**TGGT1_251870 (Histone H2B) in Toxoplasma gondii**

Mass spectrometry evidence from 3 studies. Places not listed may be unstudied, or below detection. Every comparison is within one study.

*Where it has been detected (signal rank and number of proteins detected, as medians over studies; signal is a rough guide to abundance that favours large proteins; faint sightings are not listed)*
- tachyzoites: no. 40 of 2000 (1 study)

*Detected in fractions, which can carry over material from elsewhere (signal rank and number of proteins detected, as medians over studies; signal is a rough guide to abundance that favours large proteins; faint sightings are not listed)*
- tachyzoites, cytoskeleton: no. 63 of 980 (1 study)
- tachyzoites, vesicle-depleted supernatant: no. 130 of 510 (1 study)